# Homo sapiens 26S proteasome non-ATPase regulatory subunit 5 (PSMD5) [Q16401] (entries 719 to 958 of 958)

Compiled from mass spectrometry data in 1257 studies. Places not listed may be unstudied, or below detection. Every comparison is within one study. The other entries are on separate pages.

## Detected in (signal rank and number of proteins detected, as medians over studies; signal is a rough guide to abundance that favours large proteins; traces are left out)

VCaP cells; no. 2400 of 6300 (2 studies, 2100 to 2800)
KM12 cells; no. 2300 of 5500 (2 studies)
HPB-ALL cells; no. 1800 of 3200 (1 study)
JeKo-1 cells; no. 2300 of 5500 (1 study)
HK-2 cells; no. 2100 of 4600 (2 studies, 2100 to 2200)
HT-1080 cells; no. 2200 of 5000 (5 studies, 1900 to 2300)
H1944 cells; no. 1600 of 2700 (1 study)
perirhinal cortex; no. 2200 of 4900 (1 study)
C3A cells; no. 1900 of 3400 (1 study)
MKN cells; no. 1500 of 2200 (1 study)
Patu-T cells; no. 1700 of 2800 (1 study)
ML-2 cells; no. 2400 of 5800 (1 study)
circulating osteoprogenitor cells; no. 1700 of 2900 (1 study)
Ramos cells; no. 2100 of 4500 (5 studies, 1200 to 2900)
brainstem organoids; no. 1700 of 3000 (1 study)
left ventricle myocardium; no. 1600 of 2700 (1 study)
ME-1 cells; no. 2400 of 5800 (1 study)
RS4;11 cells; no. 2400 of 5800 (1 study)
LN-18 cells; no. 1500 of 2300 (1 study)
HLE-B3 cells; no. 2200 of 4600 (1 study)
CHME3 cells; no. 2000 of 3800 (1 study)
right ventricle myocardium; no. 1600 of 2600 (1 study)
embryoid bodies; no. 2700 of 7200 (1 study)
SK-HEP-1 cells; no. 1900 of 3600 (1 study)
frontal cortex; no. 2000 of 3900 (4 studies, 1400 to 2400)
B cells; no. 2300 of 4900 (2 studies, 2000 to 2600)
myocardium; no. 1700 of 2800 (1 study)
mature monocyte-derived dendritic cells (Homo sapiens with human herpesvirus 2); no. 2000 of 3800 (1 study)
brainstem; no. 2100 of 4000 (1 study)
OCI-AML3 cells; no. 2200 of 4300 (3 studies, 2000 to 2600)
cerebral cortex; no. 2500 of 5500 (4 studies, 1700 to 4100)
induced hepatocytes; no. 2600 of 5900 (1 study)
HFF cells infected with parasites (Toxoplasma gondii with Homo sapiens); no. 2100 of 4000 (1 study)
LOUCY cells; no. 2000 of 3600 (1 study)
melanoma tumor; no. 1800 of 2700 (1 study)
HD-MB03 cells; no. 2300 of 4300 (2 studies, 2100 to 2500)
AMO-1 cells; no. 2500 of 5300 (1 study)
mitral valve; no. 1900 of 3000 (1 study)
medulla oblongata; no. 1900 of 2900 (1 study)
OV231 cells; no. 3000 of 7200 (1 study)
parietal cortex; no. 2200 of 3700 (1 study)
neural progenitor cells; no. 3100 of 7300 (3 studies, 1900 to 3600)
occipital cortex; no. 2200 of 3800 (1 study)
NCI-H929 cells; no. 3300 of 8500 (1 study)
monocytes; no. 2000 of 3000 (3 studies, 1000 to 2200)
frontal lobe; no. 2000 of 3000 (1 study)
stratum corneum; no. 2200 of 3500 (1 study)
middle temporal gyrus; no. 2100 of 3200 (1 study)
MUTZ-3 cells; no. 2400 of 4200 (1 study)
tumor-associated macrophages; no. 2500 of 4700 (2 studies, 1100 to 4000)
sensorimotor cortex; no. 2100 of 3200 (1 study)
CuFi-5 cells; no. 2300 of 3700 (1 study)
glioblastoma primary cells; no. 2100 of 3200 (1 study)
iPSC-derived cardiomyocyte differentiation culture; no. 2500 of 4400 (1 study)
telencephalic organoids; no. 2900 of 5900 (1 study)
3D bone model; no. 2200 of 3300 (1 study)
SCC-25 cells; no. 2200 of 3300 (1 study)
temporal lobe; no. 2400 of 3800 (1 study)
PEO1 cells; no. 3100 of 6300 (1 study)
interventricular septum; no. 2900 of 5400 (1 study)
HEK293T cells; no. 3700 of 8200 (4 studies, 3300 to 3900)
SEM cells; no. 3700 of 8100 (1 study)
proximal tubular epithelial cells; no. 3300 of 6400 (1 study)
N/TERT-1 keratinocytes; no. 3400 of 6900 (1 study)
THP-1 cells (Homo sapiens with Semliki Forest virus); no. 3000 of 4900 (1 study)
intermediate monocytes; no. 2700 of 4100 (1 study)
prefrontal cortex; no. 4000 of 8500 (1 study)
hippocampal graft (Homo sapiens with Mus musculus); no. 4100 of 7600 (1 study)
293T cells (Homo sapiens with Severe acute respiratory syndrome coronavirus 2); no. 4200 of 7600 (1 study)
293T cells; no. 4200 of 7600 (1 study)
neurons; no. 3700 of 5800 (1 study)
metastatic pancreatic ductal adenocarcinoma tumor; no. 4200 of 7000 (1 study)
HEK293T cells (Homo sapiens with Severe acute respiratory syndrome coronavirus 2); no. 3700 of 5200 (1 study)
double-positive cells; no. 3900 of 5800 (1 study)
1321N1 cells; no. 5800 of 11000 (1 study)

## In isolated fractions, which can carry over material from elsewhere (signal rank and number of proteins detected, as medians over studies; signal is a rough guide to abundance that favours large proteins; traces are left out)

IMR-90 cells, insoluble fraction; no. 320 of 7300 (1 study)
NCI-H358 cells in decellularized lung scaffold, extracellular matrix extract (Homo sapiens with Rattus norvegicus); no. 230 of 3000 (1 study)
IMR-90 cells, soluble fraction; no. 480 of 7100 (1 study)
K562 cells, NP-40-soluble fraction; no. 420 of 5400 (1 study)
fibroblasts, cytosol; no. 540 of 6100 (1 study)
red blood cells, membranes; no. 230 of 1100 (1 study)
fibroblasts, cytosol (Homo sapiens with Murine respirovirus); no. 550 of 5900 (1 study)
SU-DHL-5 cells, chromatin; no. 420 of 3400 (1 study)
MHCC97L cells, culture medium; no. 280 of 1100 (1 study)
DiFi cells, extracellular nanoparticles; no. 310 of 1300 (1 study)
MIA PaCa-2 cells, soluble fraction; no. 390 of 2000 (1 study)
RKO cells, culture medium; no. 410 of 2200 (1 study)
Huh7 cells, cytoplasm; no. 680 of 5700 (1 study)
brain microvascular endothelial cells, extracellular vesicles; no. 510 of 2900 (1 study)
MDA-MB-231 cells, nucleus; no. 670 of 4600 (1 study)
engineered vascular tissue, soluble extract; no. 900 of 8100 (1 study)
C-33 A cells, cytoplasm; no. 490 of 2300 (1 study)
MIA PaCa-2 cells, membranes; no. 490 of 2300 (1 study)
NCI-H358 tumoroids, extracellular matrix extract; no. 520 of 2500 (1 study)
HCT116 cells, cytoplasm; no. 570 of 3000 (2 studies, 410 to 730)
MDA-MB-231 cells, cytosol; no. 680 of 4200 (1 study)
MDA-MB-231 cells, culture medium; no. 510 of 2300 (2 studies, 500 to 520)
engineered vascular tissue, ECM-enriched extract (guanidine); no. 950 of 7800 (1 study)
SiHa cells, cytoplasm; no. 500 of 2200 (1 study)
LNCaP cells, extracellular vesicles; no. 700 of 3800 (1 study)
MCF-7 cells, extracellular vesicles; no. 550 of 2300 (2 studies, 460 to 640)
BEAS-2B cells, cytoplasm; no. 710 of 3800 (1 study)
MDA-MB-231 cells, sheddome supernatant; no. 580 of 2100 (1 study)
HS-5 cells, culture medium; no. 560 of 1900 (1 study)
K562 cells, lysosomal insoluble fraction; no. 780 of 3600 (1 study)
HNSCC cell lines, culture medium; no. 720 of 3000 (1 study)
DOK cells, migrasomes; no. 630 of 2300 (1 study)
pancreatic cancer cell lines, culture medium; no. 850 of 4100 (1 study)
glioblastoma cells, culture medium; no. 640 of 2400 (1 study)
HUVEC, culture medium; no. 790 of 3100 (1 study)
HCT116 cells, culture medium; no. 690 of 2400 (1 study)
PANC-1 cells, culture medium; no. 760 of 2800 (1 study)
spinal cord, synaptoneurosomes; no. 1100 of 5500 (1 study)
MIA PaCa-2 cells, culture medium; no. 730 of 2500 (1 study)
KE-37 cells, centrosomes; no. 830 of 3000 (1 study)
lung cancer cell lines, culture medium; no. 970 of 4100 (1 study)
virions (Human betaherpesvirus 5 with Homo sapiens); no. 810 of 2800 (1 study)
cancer-associated fibroblasts, culture medium; no. 980 of 4100 (1 study)
colorectal cancer cell lines, culture medium; no. 1000 of 4100 (1 study)
Jurkat cells, extracellular vesicles; no. 1000 of 4100 (2 studies, 890 to 1100)
foreskin fibroblasts, cytoplasm; no. 1200 of 5900 (1 study)
LS1034 cells, culture medium; no. 1200 of 5700 (1 study)
nasal epithelial cells, mucus; no. 1100 of 4000 (1 study)
naive pluripotent stem cells, chromatin; no. 1400 of 5600 (1 study)
cerebral cortex, microvessels; no. 1400 of 6100 (1 study)
kidney organoids, cellular fraction; no. 1200 of 4100 (1 study)

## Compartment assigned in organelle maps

cytosol; U2OS cells, NCI-H2009 cells, HFFF2 cells, iPSC-CMs, CFBE41o- cells, A549 cells
cytoplasm; MRC-5 cells, fibroblasts

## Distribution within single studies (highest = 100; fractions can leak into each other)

SUM185PE cells 100, MDA-MB-453 cells 85, HCC1937 cells 70, HCC1599 cells 59, down to MDA-MB-468 cells 45
induced pluripotent stem cells 100, neural progenitor cells 44
A-498 cells 100, Caki-2 cells 85, ACHN cells 79, Caki-1 cells 65, down to ECRF24 cells 12
KG-1a cells 100, MOLM-13 cells 95, KG-1 cells 93, Kasumi-1 cells 84, down to RS4;11 cells 28
G-361 cells 100, A375 cells 100, RPMI-7951 cells 71, SK-MEL-3 cells 29, down to SH-4 cells 1
foreskin fibroblasts 100, embryonic stem cells 15, 2102Ep cells 4
HFE cells 100, NUGC cells 64, MKN cells 38
HCT116 cells 100, U2OS cells 66, RPE1 cells 54, HEK293T cells 5
HuH-1 cells 100, Huh7 cells 97, SNU-387 cells 93, Hep3B cells 89, down to HuH-6 cells 45
K562 cells 100, NCI-H1975 cells 78, MCF7 cells 70, BLM cells 62, down to LPS141 cells 45
Panc 10.05 cells 100, AsPC-1 cells 59, HPAC cells 53, MIA PaCa-2 cells 52, down to PANC-1 cells 32
K562 cells 100, RKO cells 86, MCF7 cells 78, GAMG cells 63, down to HEK293 cells 10
HuH-1 cells 100, Huh7 cells 97, SNU-387 cells 92, Hep3B cells 89, down to Huh-6 cells 45
CaOV3 cells 100, KURAMOCHI cells 93, IGROV1 cells 86, A2780 cells 77, down to OVSAHO cells 34
fractions of neural stem cells: cytosol 100, whole 88, nucleus 21
K562 cells 100, MOLM-16 cells 37, NOMO-1 cells 24

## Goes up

human 22Rv1 prostate cancer cells; PeS-9 (4 µM, 48 h) vs DMSO vehicle: quantified only in PeS-9 48 h (n=3)
human A549-ACE2 cells; SARS-CoV-2 infection (24 h) vs mock: 1.6-fold (n=4)
human bone marrow mesenchymal stem cells (hBMSCs) cultured on porous Ti-6Al-4V scaffolds for 24 h; TNT10 nanotube surface vs untreated titanium scaffold: 3.3-fold (n=3)
human Calu-3 cells; SARS-CoV-2 infection (24 h) vs mock: 1.6-fold (n=3)
esophageal biopsies from humans; Barrett's esophagus vs normal esophagus: 1.7-fold (n=5)
human HEK293 cells; COX6B1 knockout vs wild type: 3.2-fold (n=3)
human HEK293 cells; ATP5F1B knockout vs wild type: 2-fold (n=3)
immature hepatocytes (day 16 of differentiation) derived from human embryonic stem cells; HNF4A DNA-binding domain deletion vs wild type, at day 16: 1.6-fold (n=4)
human HT-29 colorectal adenocarcinoma cells; 25 µM mitragynine (24 h) vs DMSO vehicle: 1.8-fold (n=5)
human HT-29 colorectal adenocarcinoma cells; 50 µM mitragynine (24 h) vs DMSO vehicle: 1.7-fold (n=5)
human iPSC-derived cardiomyocytes; day 60 vs day 5 of maturation, cTnC D65A mutant: 2.2-fold (n=3)
fresh-frozen tumour tissue from patients with liver or bile duct cancers; hepatocellular carcinoma vs intrahepatic cholangiocarcinoma on normal liver: 1.6-fold (n=6)
human LNCaP cells grown in charcoal-stripped serum medium; 10 nM R1881 vs ethanol vehicle: 1.7-fold (n=3)
extracellular vesicles secreted by human MOLM-14 acute myeloid leukemia cells; 10 nM crenolanib plus 50 nM HPI-1 vs DMSO control: 1.3-fold (n=3)
pancreatic cells differentiated in vitro from human embryonic stem cell line HUES8; day 59 duct-like organoids vs day 13 pancreatic progenitors: 1.6-fold (n=3)
human PaTu-8902 pancreatic cancer cells; 5 uM brequinar (7 days) vs DMSO: 2-fold (n=3)
human RPE1 cells arrested in G1 with palbociclib; palbociclib alone (enlarged) vs palbociclib plus Torin1 for 6 days: 1.5-fold (n=3)
human RPE1 cells arrested in G1 with palbociclib; enlarged cells vs contact-inhibited cells, both in palbociclib for 6 days: 1.4-fold (n=3)
human SW620 colorectal adenocarcinoma cells vs human SW480 colorectal adenocarcinoma cells; SW620 vs SW480 cells: 1.3-fold (n=3)
PMA-differentiated human THP-1 macrophages vs human THP-1 cells; PMA-differentiated M0 macrophages vs undifferentiated THP-1 monocytes: 1.6-fold (n=3)
human WaGa Merkel cell carcinoma cells; TA shRNA knockdown vs no knockdown, both with doxycycline for 9 days: 1.5-fold (n=3)
human WaGa Merkel cell carcinoma cells; TA shRNA knockdown vs wild type (10 days): 1.5-fold (n=3)

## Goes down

human 22Rv1 prostate cancer cells vs human RWPE-1 benign prostate epithelial cells; 22Rv1 prostate cancer cells vs benign RWPE-1 cells, both in MEM: 2.2-fold (n=3)
extracellular vesicles isolated from human amniotic fluid; term vs second trimester gestation: 1.8-fold (n=6)
amniotic fluid from women at 16-18 weeks of gestation; male fetus vs female fetus: 3.5-fold (n=7)
primary B cells isolated from human peripheral blood and cultured; EBV infection (2 days) vs uninfected: 1.5-fold (n=3)
primary B cells isolated from human peripheral blood and cultured; EBV infection (4 days) vs uninfected: 1.8-fold (n=3)
primary B cells isolated from human peripheral blood and cultured; EBV infection (7 days) vs uninfected: 1.8-fold (n=3)
primary B cells isolated from human peripheral blood and cultured; EBV infection (14 days) vs uninfected: 1.6-fold (n=3)
primary B cells isolated from human peripheral blood and cultured; EBV infection (28 days) vs uninfected: 1.8-fold (n=3)
primary chronic lymphocytic leukemia B cells from peripheral blood of patients, cultured ex vivo; 96 h after BCR stimulation vs before stimulation: 1.6-fold (n=6)
10-week cortical organoids differentiated from human induced pluripotent stem cells vs human induced pluripotent stem cells (UCLiOO017-A-1 line); cortical organoids (IDMA medium) vs undifferentiated iPSCs: 3.8-fold (n=3)
10-week cortical organoids differentiated from human induced pluripotent stem cells vs human induced pluripotent stem cells (UCLiOO017-A-1 line); cortical organoids (BrainPhys medium) vs undifferentiated iPSCs: 12-fold (n=3)
human neocortex-derived neuroepithelial stem cell cultures; 90 days of differentiation vs undifferentiated stem cells: 1.5-fold (n=3)
human neocortex-derived neuroepithelial stem cell cultures; 120 days of differentiation vs undifferentiated stem cells: 2.1-fold (n=2)
conditioned medium of human DiFi colorectal cancer cells; 3D bioreactor vs 2D plate culture, exomeres: 3-fold (n=3)
conditioned medium of human DiFi colorectal cancer cells; 3D bioreactor vs 2D plate culture, supermeres: quantified only in Supermere 2D (n=3)
pan-cytokeratin-positive keratinocytes laser-microdissected from FFPE skin biopsies of people; toxic epidermal necrolysis vs healthy skin: 1.7-fold (n=5)
patient-derived GNS166 glioma stem cells cultured as adherent neural stem cell cultures; 5 µM FRB44 vs untreated: 1.5-fold (n=4)
patient-derived GNS166 glioma stem cells cultured as adherent neural stem cell cultures; 5 µM FRB56 vs untreated: 1.6-fold (n=4)
human HT-1080 fibrosarcoma cells; miR-940 overexpression vs control pre-miR transfection: 1.7-fold (n=4)
human hiPSC-derived Ngn2-induced neurons vs human hiPSCs; Ngn2-induced neurons (18 days) vs hiPSCs: 2.2-fold (n=2)
human iPSC-derived NGN2-induced glial-free excitatory neurons (igNeurons) differentiated from iPSCs; 9 days of differentiation vs undifferentiated iPSCs: 2-fold (n=3)
human iPSC-derived NGN2-induced glial-free excitatory neurons (igNeurons) differentiated from iPSCs; day 40 neurons vs undifferentiated iPSCs: 2.2-fold (n=3)
human iPSC-derived cells carrying doxycycline-inducible NGN2, cultured feeder-free; day 14 of neuronal induction vs undifferentiated iPSCs: 2-fold (n=3)
human induced pluripotent stem cells 201B7 vs human dermal fibroblasts HDF1388 in culture; iPSC 201B7 vs parental dermal fibroblasts: 2-fold (n=3)
human KOLF2.1J iPSCs differentiated into neurons in culture; day 14 of neuronal differentiation vs undifferentiated iPSCs: 1.5-fold (n=5)
human KOLF2.1J iPSCs differentiated into neurons in culture; day 21 of neuronal differentiation vs undifferentiated iPSCs: 1.6-fold (n=5)
human KOLF2.1J iPSCs differentiated into neurons in culture; day 28 of neuronal differentiation vs undifferentiated iPSCs: 1.7-fold (n=5)
human NGN3-inducible iPSC-derived neurons (NGN3m line) differentiated in culture; day 5 vs day 0 of doxycycline-induced NGN3 differentiation: 1.7-fold (n=3)
human Ff-I01 iPSCs differentiated into hepatocyte-like cells in 2D culture; day 7 of differentiation vs day 0 iPSCs: 1.7-fold (n=3)
human Ff-I01 iPSCs differentiated into hepatocyte-like cells in 2D culture; day 9 of differentiation vs day 0 iPSCs: 1.6-fold (n=3)
human Ff-I01 iPSCs differentiated into hepatocyte-like cells in 2D culture; day 11 of differentiation vs day 0 iPSCs: 2.1-fold (n=3)
human Ff-I01 iPSCs differentiated into hepatocyte-like cells in 2D culture; day 13 of differentiation vs day 0 iPSCs: 2-fold (n=3)
human Ff-I01 iPSCs differentiated into hepatocyte-like cells in 2D culture; day 17 of differentiation vs day 0 iPSCs: 3-fold (n=2)
human LNCaP prostate cancer cells vs human RWPE-1 benign prostate epithelial cells; LNCaP prostate cancer cells vs benign RWPE-1 cells, both in MEM: 3.6-fold (n=3)
surgically resected lung tissue from lung adenocarcinoma patients; lung adenocarcinoma vs matched adjacent normal lung: 3.4-fold (n=22)
neural progenitor cells differentiated from human induced pluripotent stem cells vs human induced pluripotent stem cells; neural progenitor cells vs pluripotent stem cells: 2.3-fold (n=6)
human PC3 prostate cancer cells vs human RWPE-1 benign prostate epithelial cells; PC3 prostate cancer cells vs benign RWPE-1 cells, both in MEM: 2.1-fold (n=3)
orthotopic tumours from human LNCaP prostate cancer cells grown in the prostate of male nude mice; castration-resistant LNCaP-AI vs hormone-naive LNCaP tumours: 17-fold (n=3)
human SKOV3-IP1 ovarian cancer cells; 500 nM decitabine vs untreated: 1.7-fold (n=3)
formalin-fixed paraffin-embedded soft tissue sarcoma tumours from patients; leiomyosarcoma vs undifferentiated pleomorphic sarcoma: 1.5-fold (n=10)

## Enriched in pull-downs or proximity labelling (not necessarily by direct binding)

anti-FLAG pull-downs from human BT-16 atypical teratoid rhabdoid tumor cells; 3xFLAG-AMBRA1 pull-down vs 3xFLAG alone: quantified only in BT16 AMBRA1 (n=5)
immunoprecipitates from human chronic lymphocytic leukemia cells vs immunoprecipitates from human B-cell lysates; TCL1A antibody pull-down vs IgG isotype control: quantified only in CLL TCL1A IP (n=3)
streptavidin pull-downs from human HCT116 cells; RPN11-tag pull-down vs untagged wild-type control, both crosslinked: 30-fold (n=2)
streptavidin pull-downs from human HCT116 cells; RPN11-biotin pull-down vs untagged wild-type control, not crosslinked: 12-fold (n=2)
streptavidin pull-downs from human HCT116 cells; RPN1-biotin pull-down vs untagged wild-type control, not cross-linked: 1200-fold (n=2)
anti-HA pull-downs from human HepG2-NTCP cells transfected with empty vector or HA-tagged hepatitis B virus core protein; HBc-HA pull-down vs empty vector control pull-down: quantified only in HBc-HA (n=3)
RNA-binding protein pull-downs from human Jurkat T cells co-incubated with EVs from RBE cells; EV RNA-tagged pull-down vs control, 1 h co-incubation: 5.9-fold (n=3)
RNA-binding protein pull-downs from human Jurkat T cells co-incubated with EVs from RBE cells; EV RNA-tagged pull-down vs control, 3 h co-incubation: 8.4-fold (n=3)
RNA-binding protein pull-downs from human Jurkat T cells co-incubated with EVs from RBE cells; EV RNA-tagged pull-down vs control, 5 h co-incubation: 13-fold (n=3)
streptavidin pull-downs with biotinylated monobodies from human K562 cell lysate; D-DAM21 pull-down vs L-DAM21 pull-down: quantified only in D-DAM21 (n=3)
RIME pull-downs from human MCF-7 cells; TRIM24 pull-down vs IgG: 2.6-fold (n=4)
anti-MFN2 immunoprecipitations from human MShef11 embryonic stem cells vs anti-IgG control immunoprecipitations from human MShef11 embryonic stem cells; MFN2 pull-down vs IgG control pull-down, in wild-type cells: 2.2-fold (n=3)
streptavidin pull-downs of newly synthesized extracellular matrix proteins from human NCI-H358 lung carcinoma cells grown in decellularized rat lung scaffolds; Ac4GalNAz-labelled pull-down vs vehicle (DMSO) pull-down: 2.4-fold (n=3)
affinity enrichments from human SH-SY5Y cell extracts; ubiquitin bait vs empty beads: 6.7-fold (n=3)

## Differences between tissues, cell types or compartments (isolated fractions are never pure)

Homo sapiens; embryonal carcinoma cells vs foreskin fibroblasts: 23-fold lower (n=3)
Homo sapiens ascites; EV-rich SEC fraction vs bulk protein SEC fraction: 15-fold higher (n=12)
Homo sapiens CD4+ T cells; nucleus vs cytosol, resting cells: 5.6-fold lower (n=3)
Homo sapiens CD4+ T cells; membrane/organelle fraction vs cytosol, resting cells: 3.5-fold lower (n=3)
cortical brain tissue of healthy adult humans; isolated cerebral vessels vs bulk cortical tissue: 2.6-fold higher (n=4)
conditioned medium of human DiFi colorectal cancer cells; supermeres vs extracellular vesicle pellet, 2D culture: 3.1-fold lower (n=3)
conditioned medium of human DiFi colorectal cancer cells; supermeres vs extracellular vesicle pellet, 3D culture: quantified only in EV pellet 3D (n=3)
Homo sapiens; embryonic stem cells vs foreskin fibroblasts: 6.6-fold lower (n=3)
laser-microdissected epithelial cells from human fallopian tube lesions and high-grade serous carcinoma; FOXJ1-positive vs FOXJ1-negative epithelium: 1.7-fold lower (n=25)
Homo sapiens; foreskin fibroblasts vs HS980 embryonic stem cells: 1.4-fold higher (n=3)
Homo sapiens foreskin fibroblasts; nuclear vs cytoplasmic fraction, mock-infected: 6.2-fold lower (n=3)
Homo sapiens; Huh-7 Lunet hepatoma cells vs HEK293 cells: quantified only in Huh-7 Lunet (n=4)
Homo sapiens; hiPS cells vs HEK293 cells, both carrying inducible KRAB-dCas9: 410-fold higher (n=3)
Homo sapiens; KURAMOCHI vs OVSAHO cells: 2.6-fold higher (n=6)
Homo sapiens; low-density vs normal-density neutrophils, both after surgery: 2.5-fold lower (n=4)
Homo sapiens; MCF-7 vs HEK293 cells: 4.9-fold higher (n=3)
human neural stem cells; nucleus vs whole cell input: 3.7-fold lower (n=4)
human neural stem cells; nucleus vs cytosol: 4.4-fold lower (n=4)
Homo sapiens; SCC-25 cells vs HSC-6 cells: 1.6-fold lower (n=3)
human SW620 colorectal cancer cells; small extracellular vesicles vs cell lysate: 2.5-fold lower (n=3)